At3g20170 (ARM repeat superfamily protein) in Arabidopsis thaliana

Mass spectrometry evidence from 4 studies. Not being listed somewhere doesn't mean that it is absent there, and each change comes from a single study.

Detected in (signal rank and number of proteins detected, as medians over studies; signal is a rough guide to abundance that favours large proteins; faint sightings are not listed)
* root — no. 3300 of 7800 (2 studies, 2800 to 3800)
* seed — no. 5000 of 7800 (1 study)

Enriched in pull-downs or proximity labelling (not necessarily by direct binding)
* anti-GFP pull-downs from leaves of adult Arabidopsis thaliana plants inoculated with Pseudomonas syringae pv. tomato DC3000 hrcC- | YFP-RH3 pull-down vs untransformed control, Pst DC3000 hrcC- inoculated | quantified only in RH3 hrcC- (n=3)
* anti-GFP pull-downs from leaves of adult Arabidopsis thaliana plants inoculated with Pseudomonas syringae pv. tomato DC3000 (HopZ1a) | YFP-RH3 pull-down vs untransformed control, Pst DC3000 (HopZ1a) inoculated | quantified only in RH3 HopZ1a (n=3)